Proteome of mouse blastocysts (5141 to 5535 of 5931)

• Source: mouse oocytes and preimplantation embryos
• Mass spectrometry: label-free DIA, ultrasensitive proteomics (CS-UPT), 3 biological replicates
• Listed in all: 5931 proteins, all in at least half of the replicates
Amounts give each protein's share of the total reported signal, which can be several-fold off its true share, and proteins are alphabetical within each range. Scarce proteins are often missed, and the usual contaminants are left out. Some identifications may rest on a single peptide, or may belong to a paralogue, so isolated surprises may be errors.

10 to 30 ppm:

• Afap1l2
• Bag1
• Bag4
• Banf1
• Ca1
• Ccdc88c
• Clmn
• Cyp20a1
• Dennd4c
• Eapp
• Hsd3b1
• Kctd3
• Kdm6b
• Ldb1
• Mest
• Mfap2
• Mmgt1
• Mmgt2
• Mzt2
• Palld
• Phf8
• Ptdss2
• Rhoc
• Rogdi
• S100a16
• Senp1
• Slu7
• Tbce
• Tmem175
• Vps26b
• Wdr53

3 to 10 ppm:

• Abca3
• Abcb10
• Abl2
• Actr1b
• Actr6
• Adgre5
• Akap7
• Aldh1b1
• Alkbh3
• Als2
• Anxa8
• Apbb1
• Arap1
• Arhgef39
• Arid3a
• Arl14ep
• Atp11b
• Atrn
• B1ARW8 (Uncharacterized protein C1orf122 homolog)
• B3glct
• Bad
• Bcar1
• Bckdha
• Bhmt2
• Bicd2
• Bltp3b
• Bod1
• Bola3
• Bpnt2
• Brwd1
• Btg4
• Caap1
• Cacul1
• Cant1
• Casp2
• Casp8
• Cbx2
• Ccdc134
• Ccdc14
• Ccdc85c
• Cd9
• Cdc42ep1
• Cdh3
• Cdip1
• Cdk12
• Cdk13
• Cdkal1
• Cdyl
• Cep131
• Cep43
• Cep72
• Cetn2
• Champ1
• Clcn3
• Clk2
• Cmc4
• Cnpy4
• Col6a6
• Commd1
• Cpa1
• Cpsf4
• Dcaf5
• Dffa
• Dgke
• Dhx34
• Dipk2a
• Dnajb2
• Dnajb9
• Dnajc10
• Dnph1
• Dock7
• Dop1a
• Dtd1
• Dusp14
• Efcab14
• Ehbp1
• Eif4e1b
• Elavl2
• Elovl5
• Emb
• Eml2
• Enpp3
• Enpp5
• Eps8l2
• Exd2
• F8a1
• Fabp7
• Fabp9
• Fam168a
• Fam169a
• Fam83d
• Fbxo3
• Fbxo9
• Fech
• Fhit
• Fnip1
• Foxo1
• Foxo3
• FRRS1
• Furin
• Gatd1
• Gde1
• Ggta1
• Gins2
• Gja4
• Gjb3
• Gkap1
• Glt8d1
• Gne
• Gnptg
• Gpam
• Gpatch8
• Gpr107
• Grb10
• Gtf2h3
• Gtpbp3
• Gtpbp6
• Gxylt1
• Gzf1
• H2-L/H2-D1
• Hdac10
• Hmces
• Hmgcr
• Hmox1
• Hsd17b7
• Hycc2
• Hyi
• Hykk
• Hypk
• Igf1r
• Ikbkg
• Ints12
• Ints14
• Itpkc
• Kalrn
• Kct2
• Kif1b
• Klf4
• Klhl11
• Klhl18
• Kmt2d
• Kyat1
• L3mbtl3
• Ldlrap1
• Leng8
• Limk1
• Lrrc41
• Lrrn4
• Macrod1
• Map1b
• Map3k7
• Mast3
• Mau2
• Mdm4
• Med12
• Med14
• Med16
• Mex3c
• Mical1
• Mitd1
• Mllt10
• Mlst8
• Mmp15
• Mnat1
• Morc2a
• Mppe1
• Mrnip
• Mrpl35
• Mrps16
• Msl1
• Mt2
• Mtg1
• Mtif2
• Mtln
• Mtm1
• Nab2
• Ndel1
• Ndfip2
• Ndufab1
• Ndufaf8
• Nek9
• Nelfcd
• Nfya
• Nhsl1
• Nin
• Noct
• Nqo2
• Nthl1
• Nubp1
• Nudt16
• Nudt17
• Ormdl1/Ormdl2
• Ormdl3
• Osbpl10
• Otub2
• Pacs2
• Papss1
• Paqr6
• Pars2
• Pcgf6
• Pck2
• Pef1
• Pik3ca
• Pip4k2b
• Pip5k1c
• Piwil2
• Pkp3
• Plcg1
• Pof1b
• Poli
• Polr3e
• Ppfia3
• Ppil3
• Ppl
• Ppp1r13b
• Ppp1r3b
• Prim1
• Prkca
• Prkd1
• Prkdc
• Prr11
• Prr14
• Prrc1
• Psen1
• Ptk7
• Ptpn13
• Ptprd
• Ptprj
• Pxmp2
• Q5XFZ0 (UPF0711 protein C18orf21 homolog)
• Q6PIU9 (Uncharacterized protein FLJ45252 homolog)
• Q8K039 (Uncharacterized protein KIAA1143 homolog)
• Q8R3Y5 (Uncharacterized protein C19orf47 homolog)
• Qrsl1
• Rab32
• Rab38
• Rassf7
• Rbfox2
• Rbm4
• Rbsn
• Rdh12
• Rere
• Rimkla
• Rmc1
• Rmnd5a
• Rnf111
• Rnf19b
• Rnf24
• RO60
• Rpp14
• Rpp25
• Rptor
• Rufy2
• Sap30
• Sdc1
• Sdr39u1
• Sepsecs
• Serpinb2
• Serpine2
• Sesn2
• Sfxn2
• Sh3d19
• Skp2
• Slc16a10
• Slc16a6
• Slc1a1
• Slc1a5
• Slc23a2
• Slc25a12
• Slc25a32
• Slc39a10
• Slc4a2
• Slc7a1
• Slc9a1
• Smarcal1
• Smarcc2
• Smg6
• Smug1
• Sntb2
• Snx11
• Soat1
• Sorbs2
• Sos1
• Sprtn
• Srbd1
• Sri
• Stau2
• Stk35
• Styk1
• Supt7l
• Sytl2
• Tab1
• Tab2
• Taf1
• Taf5l
• Talpid3
• Tbc1d14
• Tbl1xr1
• Tcl1b4
• Tcn2
• Tdpoz4
• Tdrd1
• Tep1
• Tesk2
• Tet3
• Tex19.2
• Tgoln1/Tgoln2
• Thap11
• Tipin
• Tjp3
• Tlk2
• Tmem106b
• Tmem165
• Tmem42
• Tmem87a
• Tmod2
• Tmtc3
• Tnrc6b
• Tns3
• Trrap
• Tsen54
• Tspan9
• Ttc17
• Ttc38
• Ttc7b
• Ttf1
• Tti1
• Ttll4
• Tuba1c
• Tubal3
• Txndc11
• Txnl4a
• Uaca
• Ube2q2
• Ube3c
• Ubn2
• Ubxn2b
• Unk
• Usp38
• Utf1
• Utp23
• Vangl1
• Vill
• Vps26c
• Wdr20
• Wdr6
• Wdr62
• Wnt6
• Wwox
• Zbtb11
• Zbtb17
• Zbtb18
• Zc3h12c
• Zcchc2
• Zcchc9
• Zdhhc13
• Zfand2a
• Znf131
• Znf326
• Znf330
• Znf532
• Znfx1
• Zswim1
• Zzef1